# TNC (Tenascin C), Canis lupus

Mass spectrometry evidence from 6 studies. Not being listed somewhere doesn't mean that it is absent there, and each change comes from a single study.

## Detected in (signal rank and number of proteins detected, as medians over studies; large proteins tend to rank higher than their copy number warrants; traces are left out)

* bone  no. 13 of 110 (1 study)
* cerebrospinal fluid  no. 390 of 1000 (1 study)
* mammary tumor  no. 780 of 2000 (1 study)

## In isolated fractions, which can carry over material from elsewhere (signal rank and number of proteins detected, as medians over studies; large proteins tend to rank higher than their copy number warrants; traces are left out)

* adipose-derived mesenchymal stem cells, culture medium  no. 49 of 580 (2 studies, 28 to 70)
* cerebrospinal fluid, SEC fraction 4  no. 130 of 1100 (1 study)
* cerebrospinal fluid, SEC fraction 5  no. 200 of 1200 (1 study)
* dog uterine stromal cells, extracellular vesicles  no. 330 of 2200 (1 study)
* cerebrospinal fluid, extracellular vesicles  no. 320 of 1300 (1 study)

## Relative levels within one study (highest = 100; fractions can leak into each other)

* fractions of cerebrospinal fluid: SEC fraction 4 100, SEC fraction 5 29, extracellular vesicles 27, whole 10, down to depleted of abundant proteins 3

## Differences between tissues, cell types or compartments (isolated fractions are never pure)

* pooled cerebrospinal fluid from dogs | SEC fraction 3 (EV-enriched) vs intact CSF | 2.6-fold higher (n=3)
* pooled cerebrospinal fluid from dogs | SEC fraction 3 vs SEC fraction 4 | 4.9-fold lower (n=3)